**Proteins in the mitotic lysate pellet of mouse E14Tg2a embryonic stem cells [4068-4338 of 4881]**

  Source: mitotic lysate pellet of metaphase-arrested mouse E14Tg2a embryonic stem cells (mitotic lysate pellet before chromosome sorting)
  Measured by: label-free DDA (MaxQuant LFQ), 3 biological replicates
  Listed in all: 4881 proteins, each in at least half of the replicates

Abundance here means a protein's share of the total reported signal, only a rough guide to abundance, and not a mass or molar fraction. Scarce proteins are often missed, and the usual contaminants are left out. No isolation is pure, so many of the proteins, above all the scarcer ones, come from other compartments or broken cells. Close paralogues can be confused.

Rank	Symbol	Share (ppm)	Found in
4068	Mgmt	5.9	3/3
4069	Ube2a	5.9	3/3
4070	Snx18	5.9	3/3
4071	Nf2	5.9	3/3
4072	Lgalsl	5.9	3/3
4073	Tssc4	5.9	3/3
4074	Nif3l1	5.9	3/3
4075	Anapc2	5.9	3/3
4076	Cnp	5.8	3/3
4077	Thap11	5.8	3/3
4078	Cds2	5.8	3/3
4079	Man1a2	5.8	3/3
4080	Chmp2b	5.8	3/3
4081	Vcpip1	5.8	3/3
4082	Bag5	5.8	3/3
4083	Babam1	5.8	3/3
4084	Dcun1d1	5.8	3/3
4085	Tmco6	5.8	3/3
4086	Snap29	5.8	3/3
4087	Qrsl1	5.8	3/3
4088	Mzt2	5.8	3/3
4089	Myl6b	5.8	3/3
4090	Ormdl2/Ormdl1	5.8	3/3
4091	Fnta	5.8	2/3
4092	Atg13	5.8	3/3
4093	Lemd3	5.8	3/3
4094	Wdr48	5.8	3/3
4095	Gpatch2	5.8	3/3
4096	Cep70	5.8	3/3
4097	Gprc5c	5.8	3/3
4098	Tbcel	5.8	3/3
4099	Stxbp3	5.8	3/3
4100	Rnf213	5.8	2/3
4101	Msh3	5.8	3/3
4102	Flad1	5.7	3/3
4103	C2cd3	5.7	3/3
4104	Rpusd3	5.7	2/3
4105	Srek1ip1	5.7	3/3
4106	Epb41l3	5.7	3/3
4107	Blvra	5.7	3/3
4108	Trir	5.7	3/3
4109	Cspp1	5.7	3/3
4110	Wdr90	5.7	3/3
4111	Itpr1	5.7	3/3
4112	Dpysl3	5.7	3/3
4113	Pan2	5.7	3/3
4114	Ndrg2	5.7	3/3
4115	Fdxr	5.7	3/3
4116	Hdac3	5.7	3/3
4117	Med15	5.7	3/3
4118	Scamp1	5.7	3/3
4119	Slc7a6	5.7	2/3
4120	Epb41l1	5.7	3/3
4121	Cdk5	5.7	3/3
4122	Ctsa	5.7	3/3
4123	Ndufaf2	5.7	3/3
4124	Commd4	5.7	3/3
4125	Rtf2	5.7	3/3
4126	Ppp1r13b	5.6	3/3
4127	Yeats4	5.6	2/3
4128	Mrpl2	5.6	2/3
4129	Med27	5.6	3/3
4130	Stam	5.6	3/3
4131	Etfdh	5.6	3/3
4132	Lemd2	5.6	3/3
4133	Fbxl19	5.6	3/3
4134	Slc35e1	5.6	3/3
4135	Lgr4	5.6	3/3
4136	Supt7l	5.6	3/3
4137	Ocln	5.6	3/3
4138	Hmg20b	5.6	3/3
4139	Commd2	5.6	3/3
4140	Rnf10	5.6	3/3
4141	Frmd8	5.6	3/3
4142	Plekhm1	5.6	3/3
4143	Mrpl20	5.5	3/3
4144	Troap	5.5	3/3
4145	Abhd10	5.5	3/3
4146	Helb	5.5	3/3
4147	Cyp20a1	5.5	3/3
4148	Tia1	5.5	3/3
4149	Polr3g	5.5	3/3
4150	Hmgb3	5.5	3/3
4151	Ivns1abp	5.5	3/3
4152	Kmt2d	5.5	3/3
4153	Nbn	5.5	3/3
4154	Arl15	5.5	3/3
4155	Rbck1	5.5	3/3
4156	Rragc/Rragd	5.5	3/3
4157	Rtn3	5.5	3/3
4158	Brcc3	5.5	3/3
4159	Taf5	5.5	3/3
4160	Rtel1	5.5	3/3
4161	Zfpl1	5.5	3/3
4162	Scfd2	5.5	3/3
4163	Polb	5.4	2/3
4164	Dtl	5.4	3/3
4165	Babam2	5.4	2/3
4166	Rasgrp2	5.4	3/3
4167	Mtmr12	5.4	3/3
4168	Cbl	5.4	3/3
4169	Aktip	5.4	3/3
4170	Sel1l	5.4	3/3
4171	Znf496	5.4	3/3
4172	Gss	5.4	3/3
4173	Rps6ka6	5.4	2/3
4174	Trim32	5.4	3/3
4175	Trappc12	5.4	3/3
4176	Kiaa2013	5.4	3/3
4177	Lzts2	5.3	2/3
4178	Yipf4	5.3	2/3
4179	Diaph3	5.3	2/3
4180	Wac	5.3	3/3
4181	Ints11	5.3	3/3
4182	Scd3/Scd1/Scd2/…	5.3	3/3
4183	Gcc2	5.3	3/3
4184	Osbpl11	5.3	3/3
4185	Wdfy1	5.3	3/3
4186	Mllt11	5.3	3/3
4187	Pdpk1	5.3	3/3
4188	Paxip1	5.3	3/3
4189	Zfp62	5.3	3/3
4190	Fam133b	5.3	3/3
4191	Dis3l	5.3	3/3
4192	Nek9	5.2	3/3
4193	Vps37a	5.2	3/3
4194	Rad54l2	5.2	3/3
4195	Usp6nl	5.2	2/3
4196	Actr10	5.2	3/3
4197	Sec14l1	5.2	3/3
4198	Jcad	5.2	3/3
4199	Dhcr7	5.2	2/3
4200	Rbm47	5.2	3/3
4201	Fibp	5.2	3/3
4202	Csnk1d	5.2	2/3
4203	Rarg	5.2	3/3
4204	Sacs	5.2	2/3
4205	Eps8l2	5.2	3/3
4206	Med1	5.2	3/3
4207	Slc1a4	5.2	3/3
4208	Mcm8	5.2	3/3
4209	Gen1	5.2	3/3
4210	Ess2	5.2	3/3
4211	Lrrc1	5.2	3/3
4212	Ddhd2	5.1	3/3
4213	Rnf220	5.1	3/3
4214	Zmat3	5.1	3/3
4215	Akap10	5.1	3/3
4216	Spg21	5.1	3/3
4217	Yeats2	5.1	3/3
4218	Cinp	5.1	3/3
4219	Elmo2	5.1	3/3
4220	Htt	5.1	3/3
4221	Arih2	5.1	3/3
4222	B4galnt3	5.1	3/3
4223	Ccnl2	5.1	3/3
4224	Snapc4	5	2/3
4225	Pxdn	5	3/3
4226	Cbfb	5	3/3
4227	Psme2	5	2/3
4228	Taok2	5	3/3
4229	Sdcbp	5	3/3
4230	Taok1	5	3/3
4231	Slc39a14	5	3/3
4232	Mff	5	3/3
4233	Med24	5	3/3
4234	Hsdl2	5	3/3
4235	Slain2	5	3/3
4236	Urm1	5	3/3
4237	Afap1	5	3/3
4238	Ccny	5	3/3
4239	Med16	5	3/3
4240	Slx4	4.9	3/3
4241	Ulk1	4.9	3/3
4242	Sh3pxd2b	4.9	3/3
4243	Eif1a	4.9	3/3
4244	Gng12	4.9	3/3
4245	Bltp1	4.9	3/3
4246	Coprs	4.9	3/3
4247	Tradd	4.9	3/3
4248	Abcb10	4.9	3/3
4249	Rptor	4.9	3/3
4250	Pten	4.9	3/3
4251	S100a10	4.9	2/3
4252	Eipr1	4.9	3/3
4253	Map3k7	4.9	3/3
4254	Cir1	4.9	3/3
4255	Fcsk	4.9	3/3
4256	Nlrp4a	4.9	3/3
4257	Emc2	4.9	3/3
4258	Tnfrsf10b	4.9	3/3
4259	Man2b1	4.9	3/3
4260	Crabp1	4.9	3/3
4261	Pccb	4.9	3/3
4262	Sar1b	4.9	2/3
4263	Ccdc25	4.9	2/3
4264	Prps2	4.9	3/3
4265	Adi1	4.9	3/3
4266	Ogfod1	4.9	3/3
4267	Znf654	4.9	3/3
4268	Nipsnap3b	4.9	3/3
4269	Hyls1	4.8	3/3
4270	Cert1	4.8	3/3
4271	Ccdc88a	4.8	3/3
4272	Eml2	4.8	3/3
4273	Pigt	4.8	3/3
4274	Pttg1	4.8	2/3
4275	Mterf3	4.8	3/3
4276	Ak3	4.8	3/3
4277	Xpo6	4.8	3/3
4278	Kti12	4.8	3/3
4279	Caprin2	4.8	3/3
4280	Mttp	4.8	3/3
4281	Ap1s1	4.8	3/3
4282	Stat1	4.8	3/3
4283	Dus2	4.8	3/3
4284	Sephs2	4.8	3/3
4285	Sirt2	4.8	3/3
4286	Clybl	4.7	3/3
4287	Tnrc6c	4.7	2/3
4288	Trmt11	4.7	3/3
4289	Vps41	4.7	3/3
4290	Mpc2	4.7	3/3
4291	Rap1a	4.7	3/3
4292	Rbm45	4.7	3/3
4293	Trim59	4.7	3/3
4294	Slc27a4	4.7	3/3
4295	Katnbl1	4.7	3/3
4296	Snapc1	4.7	3/3
4297	Sord	4.7	3/3
4298	Mboat7	4.7	3/3
4299	Suv39h1	4.7	3/3
4300	Ergic3	4.7	3/3
4301	Znf574	4.7	3/3
4302	Gtpbp8	4.7	3/3
4303	Pkn1	4.7	3/3
4304	Bak1	4.7	3/3
4305	Slx4ip	4.7	3/3
4306	Ubxn6	4.7	3/3
4307	Nt5e	4.7	3/3
4308	Cenpp	4.7	2/3
4309	Tchp	4.6	2/3
4310	R3hcc1	4.6	3/3
4311	Mib2	4.6	3/3
4312	Rabgef1	4.6	3/3
4313	Fanca	4.6	3/3
4314	Psmg3	4.6	3/3
4315	Eif2s3y	4.6	3/3
4316	Slc33a1	4.6	3/3
4317	Csk	4.6	3/3
4318	Arid3a	4.6	3/3
4319	Sfmbt2	4.6	3/3
4320	Nsmce1	4.6	3/3
4321	Rps6ka3	4.6	3/3
4322	Pus10	4.6	3/3
4323	Tbx3	4.6	3/3
4324	Smyd3	4.6	2/3
4325	Ankrd10	4.6	2/3
4326	Itgb3bp	4.6	2/3
4327	Nsmce3	4.5	3/3
4328	Clspn	4.5	3/3
4329	Aldh1b1	4.5	3/3
4330	Tle3	4.5	3/3
4331	Ccsap	4.5	2/3
4332	Mpi	4.5	3/3
4333	Sik3	4.5	3/3
4334	Pcyox1	4.5	3/3
4335	Sapcd2	4.5	2/3
4336	Cmip	4.5	3/3
4337	Sac3d1	4.5	2/3
4338	Ncor2	4.5	3/3